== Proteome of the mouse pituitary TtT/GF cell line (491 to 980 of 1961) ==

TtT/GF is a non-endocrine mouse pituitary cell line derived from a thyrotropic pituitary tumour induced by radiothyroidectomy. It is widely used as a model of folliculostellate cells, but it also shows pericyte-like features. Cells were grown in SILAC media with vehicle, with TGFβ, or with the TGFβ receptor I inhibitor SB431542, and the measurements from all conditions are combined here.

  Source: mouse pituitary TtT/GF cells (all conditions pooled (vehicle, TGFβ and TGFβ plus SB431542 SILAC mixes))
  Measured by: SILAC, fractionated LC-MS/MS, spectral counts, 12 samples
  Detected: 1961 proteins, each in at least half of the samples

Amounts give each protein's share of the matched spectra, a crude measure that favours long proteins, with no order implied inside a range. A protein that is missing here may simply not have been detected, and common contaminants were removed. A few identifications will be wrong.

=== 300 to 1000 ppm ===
Gene,Protein
Abcf2,ATP-binding cassette sub-family F member 2
Acadl,"Long-chain specific acyl-CoA dehydrogenase, mitochondrial"
Acadvl,"Very long-chain specific acyl-CoA dehydrogenase, mitochondrial"
Acot7,Cytosolic acyl coenzyme A thioester hydrolase
Acot9,"Acyl-coenzyme A thioesterase 9, mitochondrial"
Adsl,Adenylosuccinate lyase
Ahnak2,AHNAK nucleoprotein 2
Aimp1,Aminoacyl tRNA synthase complex-interacting multifunctional protein 1
Ak1,Adenylate kinase isoenzyme 1
Akap12,A-kinase anchor protein 12
Aldh1a1,Aldehyde dehydrogenase 1A1
Alyref,THO complex subunit 4
Anp32e,Acidic leucine-rich nuclear phosphoprotein 32 family member E
Anxa3,Annexin A3
Apex1,DNA repair nuclease/redox regulator APEX1
Arf4,ADP-ribosylation factor 4
Arpc5,Actin-related protein 2/3 complex subunit 5
Atp6v1b2,"V-type proton ATPase subunit B, brain isoform"
Avil,Advillin
Bax,Apoptosis regulator BAX
Btf3,Transcription factor BTF3
Cacybp,Calcyclin-binding protein
Cad,Multifunctional protein CAD
Camk2d,Calcium/calmodulin-dependent protein kinase type II subunit delta
Caprin1,Caprin-1
Cars1,"Cysteine--tRNA ligase, cytoplasmic"
Cast,Calpastatin
Cavin2,Caveolae-associated protein 2
Cbr2,Carbonyl reductase [NADPH] 2
Cbx3,Chromobox protein homolog 3
Cbx5,Chromobox protein homolog 5
Ccdc47,PAT complex subunit CCDC47
Cd44,CD44 antigen
Cdc37,Hsp90 co-chaperone Cdc37
Cops2,COP9 signalosome complex subunit 2
Cops4,COP9 signalosome complex subunit 4
Coro1b,Coronin-1B
Csnk2a1,Casein kinase II subunit alpha
Ctnnb1,Catenin beta-1
Dazap1,DAZ-associated protein 1
Dbnl,Drebrin-like protein
Dhrs1,Dehydrogenase/reductase SDR family member 1
Dhx15,ATP-dependent RNA helicase DHX15
Dkc1,H/ACA ribonucleoprotein complex subunit DKC1
Dld,"Dihydrolipoyl dehydrogenase, mitochondrial"
Dnaja1,DnaJ homolog subfamily A member 1
Dnajb11,DnaJ homolog subfamily B member 11
Dnm1l,Dynamin-1-like protein
Dstn,Destrin
Dync1li1,Cytoplasmic dynein 1 light intermediate chain 1
Echs1,"Enoyl-CoA hydratase, mitochondrial"
Eci1,"Enoyl-CoA delta isomerase 1, mitochondrial"
Eif2a,Eukaryotic translation initiation factor 2A
Eif2s2,Eukaryotic translation initiation factor 2 subunit 2
Eif3d,Eukaryotic translation initiation factor 3 subunit D
Eif3l,Eukaryotic translation initiation factor 3 subunit L
Eif3m,Eukaryotic translation initiation factor 3 subunit M
Eif4a3,Eukaryotic initiation factor 4A-III
Epha2,Ephrin type-A receptor 2
Ephx1,Epoxide hydrolase 1
Erp44,Endoplasmic reticulum resident protein 44
Etf1,Eukaryotic peptide chain release factor subunit 1
Fabp5,Fatty acid-binding protein 5
Farsb,Phenylalanine--tRNA ligase beta subunit
Fbl,rRNA 2'-O-methyltransferase fibrillarin
Fermt2,Fermitin family homolog 2
Fkbp4,Peptidyl-prolyl cis-trans isomerase FKBP4
Flot1,Flotillin-1
Fscn1,Fascin
Gcn1,Stalled ribosome sensor GCN1
Gdi1,Rab GDP dissociation inhibitor alpha
Glrx5,"Glutaredoxin-related protein 5, mitochondrial"
Gls,"Glutaminase kidney isoform, mitochondrial"
Gmps,GMP synthase [glutamine-hydrolyzing]
Gnb2,Guanine nucleotide-binding protein G(I)/G(S)/G(T) subunit beta-2
Gspt1,Eukaryotic peptide chain release factor GTP-binding subunit ERF3A
Gstm2,Glutathione S-transferase Mu 2
Gsto1,Glutathione S-transferase omega-1
Hadhb,"Trifunctional enzyme subunit beta, mitochondrial"
Hars1,"Histidine--tRNA ligase, cytoplasmic"
Hcfc1,Host cell factor 1
Hint1,Adenosine 5'-monophosphoramidase HINT1
Hmox2,Heme oxygenase 2
Hnrnpd,Heterogeneous nuclear ribonucleoprotein D0
Hnrnpll,Heterogeneous nuclear ribonucleoprotein L-like
Hsd17b12,Very-long-chain 3-oxoacyl-CoA reductase
Hspa4l,Heat shock 70 kDa protein 4L
Hspe1,"10 kDa heat shock protein, mitochondrial"
Iars1,"Isoleucine--tRNA ligase, cytoplasmic"
Iars2,"Isoleucine--tRNA ligase, mitochondrial"
Idh3b,Isocitrate dehydrogenase
Ifitm3,Interferon-induced transmembrane protein 3
Ilf3,Interleukin enhancer-binding factor 3
Ipo4,Importin-4
Ipo9,Importin-9
Itga3,Integrin alpha-3
Itga5,Integrin alpha-5
Kars1,Lysine--tRNA ligase
Kpna2,Importin subunit alpha-1
Kpna4,Importin subunit alpha-3
Lama5,Laminin subunit alpha-5
Lamc1,Laminin subunit gamma-1
Lamp2,Lysosome-associated membrane glycoprotein 2
Lima1,LIM domain and actin-binding protein 1
Lims1,LIM and senescent cell antigen-like-containing domain protein 1
Lonp1,"Lon protease homolog, mitochondrial"
Lrrfip1,Leucine-rich repeat flightless-interacting protein 1
Lxn,Latexin
Map2k1,Dual specificity mitogen-activated protein kinase kinase 1
Mat2a,S-adenosylmethionine synthase isoform type-2
Mcm4,DNA replication licensing factor MCM4
Mcm5,DNA replication licensing factor MCM5
Mcm6,DNA replication licensing factor MCM6
Me1,NADP-dependent malic enzyme
Mif,Macrophage migration inhibitory factor
Mpp1,55 kDa erythrocyte membrane protein
Myadm,Myeloid-associated differentiation marker
Nap1l4,Nucleosome assembly protein 1-like 4
Naxe,NAD(P)H-hydrate epimerase
Ncam1,Neural cell adhesion molecule 1
Ndrg1,Protein NDRG1
Ndufs1,"NADH-ubiquinone oxidoreductase 75 kDa subunit, mitochondrial"
Niban1,Protein Niban 1
Niban2,Protein Niban 2
Nmt1,Glycylpeptide N-tetradecanoyltransferase 1
Nnt,"NAD(P) transhydrogenase, mitochondrial"
Nomo1,BOS complex subunit NOMO1
Nop58,Nucleolar protein 58
Numa1,Nuclear mitotic apparatus protein 1
Nup155,Nuclear pore complex protein Nup155
Nup93,Nuclear pore complex protein Nup93
Ola1,Obg-like ATPase 1
P10404,MLV-related proviral Env polyprotein
Pacsin2,Protein kinase C and casein kinase substrate in neurons protein 2
Palld,Palladin
Pdha1,"Pyruvate dehydrogenase E1 component subunit alpha, somatic form, mitochondrial"
Pdhb,"Pyruvate dehydrogenase E1 component subunit beta, mitochondrial"
Pdlim2,PDZ and LIM domain protein 2
Pdxdc1,Pyridoxal-dependent decarboxylase domain-containing protein 1
Pebp1,Phosphatidylethanolamine-binding protein 1
Pfas,Phosphoribosylformylglycinamidine synthase
Pfdn5,Prefoldin subunit 5
Pgrmc1,Membrane-associated progesterone receptor component 1
Phb1,Prohibitin 1
Pitpna,Phosphatidylinositol transfer protein alpha isoform
Plod2,"Procollagen-lysine,2-oxoglutarate 5-dioxygenase 2"
Plod3,Multifunctional procollagen lysine hydroxylase and glycosyltransferase LH3
Plxnb2,Plexin-B2
Prdx2,Peroxiredoxin-2
Prdx4,Peroxiredoxin-4
Prkar2b,cAMP-dependent protein kinase type II-beta regulatory subunit
Prpf19,Pre-mRNA-processing factor 19
Prpf8,Pre-mRNA-processing-splicing factor 8
Psap,Prosaposin
Psma3,Proteasome subunit alpha type-3
Psma5,Proteasome subunit alpha type-5
Psma7,Proteasome subunit alpha type-7
Psmb5,Proteasome subunit beta type-5
Psmc4,26S proteasome regulatory subunit 6B
Psmd12,26S proteasome non-ATPase regulatory subunit 12
Psmd13,26S proteasome non-ATPase regulatory subunit 13
Psmd3,26S proteasome non-ATPase regulatory subunit 3
Psmd7,26S proteasome non-ATPase regulatory subunit 7
Ptrh2,"Peptidyl-tRNA hydrolase 2, mitochondrial"
Qars1,Glutamine--tRNA ligase
Rab11b,Ras-related protein Rab-11B
Rab18,Ras-related protein Rab-18
Rab21,Ras-related protein Rab-21
Rab2a,Ras-related protein Rab-2A
Rab3b,Ras-related protein Rab-3B
Rab5c,Ras-related protein Rab-5C
Rangap1,Ran GTPase-activating protein 1
Rbmx,"RNA-binding motif protein, X chromosome"
Rcc2,Protein RCC2
Rock2,Rho-associated protein kinase 2
Rpl17,Large ribosomal subunit protein uL22
Rpl18,Large ribosomal subunit protein eL18
Rpl18a,Large ribosomal subunit protein eL20
Rpl21,Large ribosomal subunit protein eL21
Rpl24,Large ribosomal subunit protein eL24
Rpl27a,Large ribosomal subunit protein uL15
Rpl31,Large ribosomal subunit protein eL31
Rpl32,Large ribosomal subunit protein eL32
Rpl38,Large ribosomal subunit protein eL38
Rps15a,Small ribosomal subunit protein uS8
Rps6,Small ribosomal subunit protein eS6
Rps9,Small ribosomal subunit protein uS4
Ruvbl2,RuvB-like 2
S100a11,Protein S100-A11
Sacm1l,Phosphatidylinositol-3-phosphatase SAC1
Scp2,Sterol carrier protein 2
Sdhb,"Succinate dehydrogenase [ubiquinone] iron-sulfur subunit, mitochondrial"
Sec23b,Protein transport protein Sec23B
Sec24c,"SEC24 homolog C, COPII coat complex component"
Sec24d,"SEC24 homolog D, COPII coat complex component"
Serpinb9b,R86
Set,Protein SET
Sf3b1,Splicing factor 3B subunit 1
Sf3b3,Splicing factor 3B subunit 3
Slc25a24,Mitochondrial adenyl nucleotide antiporter SLC25A24
Slc25a4,ADP/ATP translocase 1
Snx1,Sorting nexin-1
Sod1,Superoxide dismutase [Cu-Zn]
Sod2,"Superoxide dismutase [Mn], mitochondrial"
Sparc,SPARC
Srm,Spermidine synthase
Srprb,Signal recognition particle receptor subunit beta
Srsf1,Serine/arginine-rich splicing factor 1
St13,Hsc70-interacting protein
Stat3,Signal transducer and activator of transcription 3
Stom,Stomatin
Stub1,E3 ubiquitin-protein ligase CHIP
Sumo2,Small ubiquitin-related modifier 2
Tcea1,Transcription elongation factor A protein 1
Tfrc,Transferrin receptor protein 1
Thop1,Thimet oligopeptidase
Thy1,Thy-1 membrane glycoprotein
Timm13,Mitochondrial import inner membrane translocase subunit Tim13
Tm9sf2,Transmembrane 9 superfamily member 2
Tmem263,Transmembrane protein 263
Tnks1bp1,182 kDa tankyrase-1-binding protein
Top2b,DNA topoisomerase 2-beta
Tpd52l2,Tumor protein D54
Tpm4,Tropomyosin alpha-4 chain
Tpr,Nucleoprotein TPR
Tubb5,Tubulin beta-5 chain
Twf1,Twinfilin-1
U2af2,Splicing factor U2AF 65 kDa subunit
Uap1l1,UDP-N-acetylhexosamine pyrophosphorylase-like protein 1
Uba2,SUMO-activating enzyme subunit 2
Ubap2l,Ubiquitin-associated protein 2-like
Ube2l3,Ubiquitin-conjugating enzyme E2 L3
Ube2v1,Ubiquitin-conjugating enzyme E2 variant 1
Uchl1,Ubiquitin carboxyl-terminal hydrolase isozyme L1
Uqcrc1,"Cytochrome b-c1 complex subunit 1, mitochondrial"
Usp5,Ubiquitin carboxyl-terminal hydrolase 5
Vwa5a,von Willebrand factor A domain-containing protein 5A
Wars1,"Tryptophan--tRNA ligase, cytoplasmic"
Xpnpep1,Xaa-Pro aminopeptidase 1
Xpo1,Exportin-1
Yars1,"Tyrosine--tRNA ligase, cytoplasmic"
Ywhag,14-3-3 protein gamma

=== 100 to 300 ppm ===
Gene,Protein name
Acaca,Acetyl-CoA carboxylase 1
Acadm,"Medium-chain specific acyl-CoA dehydrogenase, mitochondrial"
Acbd3,Golgi resident protein GCP60
Acin1,Apoptotic chromatin condensation inducer in the nucleus
Acox1,Peroxisomal acyl-coenzyme A oxidase 1
Acyp1,Acylphosphatase-1
Adam10,Disintegrin and metalloproteinase domain-containing protein 10
Add1,Alpha-adducin
Adnp,Activity-dependent neuroprotector homeobox protein
Agfg1,Arf-GAP domain and FG repeat-containing protein 1
Ahcyl1,S-adenosylhomocysteine hydrolase-like protein 1
Ahsa1,Activator of 90 kDa heat shock protein ATPase homolog 1
Ak3,"GTP:AMP phosphotransferase AK3, mitochondrial"
Anp32b,Acidic leucine-rich nuclear phosphoprotein 32 family member B
Anxa11,Annexin A11
Anxa7,Annexin A7
Ap3b1,AP-3 complex subunit beta-1
Api5,Apoptosis inhibitor 5
Aqp1,Aquaporin-1
Arfip1,Arfaptin-1
Arpc4,Actin-related protein 2/3 complex subunit 4
Atp5pb,"ATP synthase peripheral stalk subunit b, mitochondrial"
Atxn2l,Ataxin-2-like protein
Bag3,BAG family molecular chaperone regulator 3
Bag6,Large proline-rich protein BAG6
Bgn,Biglycan
Bin1,Myc box-dependent-interacting protein 1
Blvrb,Flavin reductase (NADPH)
Bsg,Basigin
Bub3,Mitotic checkpoint protein BUB3
Capns1,Calpain small subunit 1
Cbr3,Carbonyl reductase [NADPH] 3
Ccar1,Cell division cycle and apoptosis regulator protein 1
Cdc42,Cell division control protein 42 homolog
Cdk1,Cyclin-dependent kinase 1
Celf1,CUGBP Elav-like family member 1
Cep170,Centrosomal protein of 170 kDa
Cfl2,Cofilin-2
Chordc1,Cysteine and histidine-rich domain-containing protein 1
Clip1,CAP-Gly domain-containing linker protein 1
Cmpk1,UMP-CMP kinase
Cndp2,Cytosolic non-specific dipeptidase
Cnpy2,Protein canopy homolog 2
Colgalt1,Procollagen galactosyltransferase 1
Cops6,COP9 signalosome complex subunit 6
Cops8,COP9 signalosome complex subunit 8
Coro1c,Coronin-1C
Cox4i1,"Cytochrome c oxidase subunit 4 isoform 1, mitochondrial"
Cox5a,"Cytochrome c oxidase subunit 5A, mitochondrial"
Cox6b1,Cytochrome c oxidase subunit 6B1
Cox7a2,"Cytochrome c oxidase subunit 7A2, mitochondrial"
Cpsf6,Cleavage and polyadenylation specificity factor subunit 6
Ctsd,Cathepsin D
Cyb5r1,NADH-cytochrome b5 reductase 1
Cyc1,"Cytochrome c1, heme protein, mitochondrial"
Dbi,Acyl-CoA-binding protein
Ddx39a,ATP-dependent RNA helicase DDX39A
Diaph1,Protein diaphanous homolog 1
Dlst,"Dihydrolipoyllysine-residue succinyltransferase component of 2-oxoglutarate dehydrogenase complex, mitochondrial"
Ecpas,Proteasome adapter and scaffold protein ECM29
Eif1b,Eukaryotic translation initiation factor 1b
Eif3e,Eukaryotic translation initiation factor 3 subunit E
Eif3f,Eukaryotic translation initiation factor 3 subunit F
Eif4g2,Eukaryotic translation initiation factor 4 gamma 2
Eif5,Eukaryotic translation initiation factor 5
Eif6,Eukaryotic translation initiation factor 6
Eloc,Elongin-C
Emilin1,EMILIN-1
Epb41l1,Band 4.1-like protein 1
Eps8,Epidermal growth factor receptor kinase substrate 8
Esyt2,Extended synaptotagmin-2
Etfb,Electron transfer flavoprotein subunit beta
Ezr,Ezrin
Fam114a1,Protein Noxp20
Fam98a,Protein FAM98A
Fdps,Farnesyl pyrophosphate synthase
Fech,"Ferrochelatase, mitochondrial"
Fhl1,Four and a half LIM domains protein 1
Fkbp10,Peptidyl-prolyl cis-trans isomerase FKBP10
Fkbp3,Peptidyl-prolyl cis-trans isomerase FKBP3
Fth1,Ferritin heavy chain
Fubp1,Far upstream element-binding protein 1
Fxr1,RNA-binding protein FXR1
G3bp2,Ras GTPase-activating protein-binding protein 2
Gfpt1,Glutamine--fructose-6-phosphate aminotransferase [isomerizing] 1
Gja1,Gap junction alpha-1 protein
Gnai3,Guanine nucleotide-binding protein G(i) subunit alpha-3
Gnas,Guanine nucleotide-binding protein G(s) subunit alpha isoforms XLas
Golga5,Golgin subfamily A member 5
Gorasp2,Golgi reassembly-stacking protein 2
Got1,"Aspartate aminotransferase, cytoplasmic"
Gpc4,Glypican-4
Gpx7,Glutathione peroxidase 7
Gstm1,Glutathione S-transferase Mu 1
H1-2,Histone H1.2
Hibadh,"3-hydroxyisobutyrate dehydrogenase, mitochondrial"
Hmgb2,High mobility group protein B2
Hnrnpr,Heterogeneous nuclear ribonucleoprotein Q
Hprt1,Hypoxanthine-guanine phosphoribosyltransferase
Idh1,Isocitrate dehydrogenase [NADP] cytoplasmic
Ilf2,Interleukin enhancer-binding factor 2
Itgav,Integrin alpha-V
Kank2,KN motif and ankyrin repeat domain-containing protein 2
Klc1,Kinesin light chain 1
Kpna6,Importin subunit alpha-7
Lamp1,Lysosome-associated membrane glycoprotein 1
Lman1,Protein ERGIC-53
Lman2,Vesicular integral-membrane protein VIP36
Lnpep,Leucyl-cystinyl aminopeptidase
Lrpap1,Alpha-2-macroglobulin receptor-associated protein
Luc7l2,Putative RNA-binding protein Luc7-like 2
Luc7l3,Luc7-like protein 3
Ly6c1,Lymphocyte antigen 6C1
Macroh2a1,Core histone macro-H2A.1
Manf,Mesencephalic astrocyte-derived neurotrophic factor
Maoa,Amine oxidase [flavin-containing] A
Mapre1,Microtubule-associated protein RP/EB family member 1
Mavs,Mitochondrial antiviral-signaling protein
Mcts1,Malignant T-cell-amplified sequence 1
Memo1,Protein MEMO1
Metap2,Methionine aminopeptidase 2
Mfge8,Lactadherin
Mpst,3-mercaptopyruvate sulfurtransferase
Mrc2,C-type mannose receptor 2
Mta2,Metastasis-associated protein MTA2
Mtdh,Protein LYRIC
Myef2,Myelin expression factor 2
Myo18a,Unconventional myosin-XVIIIa
Myo1d,Unconventional myosin-Id
Naa15,"N-alpha-acetyltransferase 15, NatA auxiliary subunit"
Naa50,N-alpha-acetyltransferase 50
Nasp,Nuclear autoantigenic sperm protein
Ndufa8,NADH dehydrogenase [ubiquinone] 1 alpha subcomplex subunit 8
Ndufb10,NADH dehydrogenase [ubiquinone] 1 beta subcomplex subunit 10
Ndufs3,"NADH dehydrogenase [ubiquinone] iron-sulfur protein 3, mitochondrial"
Nhp2,H/ACA ribonucleoprotein complex subunit 2
Nme2,Nucleoside diphosphate kinase B
Nsdhl,"Sterol-4-alpha-carboxylate 3-dehydrogenase, decarboxylating"
Ostf1,Osteoclast-stimulating factor 1
Otub1,Ubiquitin thioesterase OTUB1
Pafah1b1,Platelet-activating factor acetylhydrolase IB subunit beta
Pak2,Serine/threonine-protein kinase PAK 2
Pakap,PALM2-AKAP2 fusion protein
Park7,Parkinson disease protein 7 homolog
Parva,Alpha-parvin
Pcmt1,Protein-L-isoaspartate(D-aspartate) O-methyltransferase
Pdcd5,Programmed cell death protein 5
Pdk3,"[Pyruvate dehydrogenase (acetyl-transferring)] kinase isozyme 3, mitochondrial"
Pfdn2,Prefoldin subunit 2
Pfkp,"ATP-dependent 6-phosphofructokinase, platelet type"
Picalm,Phosphatidylinositol-binding clathrin assembly protein
Pitrm1,"Presequence protease, mitochondrial"
Plpbp,Pyridoxal phosphate homeostasis protein
Pnp,Purine nucleoside phosphorylase
Pon3,Serum paraoxonase/lactonase 3
Ppa1,Inorganic pyrophosphatase
Ppp1r12a,Protein phosphatase 1 regulatory subunit 12A
Ppp1r7,Protein phosphatase 1 regulatory subunit 7
Ppp3ca,Protein phosphatase 3 catalytic subunit alpha
Prrc1,Protein PRRC1
Prrc2c,Protein PRRC2C
Psma1,Proteasome subunit alpha type-1
Psma2,Proteasome subunit alpha type-2
Psma6,Proteasome subunit alpha type-6
Psmb3,Proteasome subunit beta type-3
Psmd14,26S proteasome non-ATPase regulatory subunit 14
Psmd4,26S proteasome non-ATPase regulatory subunit 4
Psmd6,26S proteasome non-ATPase regulatory subunit 6
Psph,Phosphoserine phosphatase
Ptgr1,Prostaglandin reductase 1
Ptgr3,Prostaglandin reductase-3
Pygb,"Glycogen phosphorylase, brain form"
Rab10,Ras-related protein Rab-10
Rab1a,Ras-related protein Rab-1A
Rab5b,Ras-related protein Rab-5B
Raly,RNA-binding protein Raly
Rap1a,Ras-related protein Rap-1A
Rap1gds1,Rap1 GTPase-GDP dissociation stimulator 1
Rdx,Radixin
Rhog,Rho-related GTP-binding protein RhoG
Rpl10,Large ribosomal subunit protein uL16
Rpl15,Large ribosomal subunit protein eL15
Rpl19,Large ribosomal subunit protein eL19
Rpl27,Large ribosomal subunit protein eL27
Rpl36,Large ribosomal subunit protein eL36
Rpl8,Large ribosomal subunit protein uL2
Rps10,Small ribosomal subunit protein eS10
Rps17,Small ribosomal subunit protein eS17
Rps19,Small ribosomal subunit protein eS19
Rps21,Small ribosomal subunit protein eS21
Rps24,Small ribosomal subunit protein eS24
Rps26,Small ribosomal subunit protein eS26
Rps27,Small ribosomal subunit protein eS27
Rps7,Small ribosomal subunit protein eS7
RTRAF,"RNA transcription, translation and transport factor protein"
Ruvbl1,RuvB-like 1
Safb,Scaffold attachment factor B1
Sarnp,SAP domain-containing ribonucleoprotein
Scfd1,Sec1 family domain-containing protein 1
Scpep1,Retinoid-inducible serine carboxypeptidase
Sdf2l1,Stromal cell-derived factor 2-like protein 1
Sec13,Protein SEC13 homolog
Sec22b,Vesicle-trafficking protein SEC22b
Sec23ip,SEC23-interacting protein
Septin8,Septin-8
Sf1,Splicing factor 1
Sfxn1,Sideroflexin-1
Sgta,Small glutamine-rich tetratricopeptide repeat-containing protein alpha
Slc25a12,"Electrogenic aspartate/glutamate antiporter SLC25A12, mitochondrial"
Smarcc2,SWI/SNF complex subunit SMARCC2
Smc1a,Structural maintenance of chromosomes protein 1A
Smc3,Structural maintenance of chromosomes protein 3
Snrpd2,Small nuclear ribonucleoprotein Sm D2
Snrpd3,Small nuclear ribonucleoprotein Sm D3
Snx9,Sorting nexin-9
Spag9,C-Jun-amino-terminal kinase-interacting protein 4
Spr,Sepiapterin reductase
Sqor,"Sulfide:quinone oxidoreductase, mitochondrial"
Sqstm1,Sequestosome-1
Srp54,Signal recognition particle subunit SRP54
Srp72,Signal recognition particle subunit SRP72
Srpra,Signal recognition particle receptor subunit alpha
Srsf3,Serine/arginine-rich splicing factor 3
Srsf5,Serine/arginine-rich splicing factor 5
Ssr4,Translocon-associated protein subunit delta
Steap3,Metalloreductase STEAP3
Stt3a,Dolichyl-diphosphooligosaccharide--protein glycosyltransferase subunit STT3A
Sucla2,"Succinate--CoA ligase [ADP-forming] subunit beta, mitochondrial"
Suclg1,"Succinate--CoA ligase [ADP/GDP-forming] subunit alpha, mitochondrial"
Tbc1d15,TBC1 domain family member 15
Tcof1,Treacle protein
Timm50,Mitochondrial import inner membrane translocase subunit TIM50
Tmed10,Transmembrane emp24 domain-containing protein 10
Tmed2,Transmembrane emp24 domain-containing protein 2
Tnpo3,Transportin-3
Tns1,Tensin-1
Tomm22,Mitochondrial import receptor subunit TOM22 homolog
Tor1aip1,Torsin-1A-interacting protein 1
Triobp,TRIO and F-actin-binding protein
Tubb6,Tubulin beta-6 chain
Txndc12,Thioredoxin domain-containing protein 12
Ubtf,Nucleolar transcription factor 1
Usp47,Ubiquitin carboxyl-terminal hydrolase 47
Usp9x,Ubiquitin carboxyl-terminal hydrolase 9X
Vps26a,Vacuolar protein sorting-associated protein 26A
Wdr77,Methylosome protein WDR77
Ythdf3,YTH domain-containing family protein 3
Ywhah,14-3-3 protein eta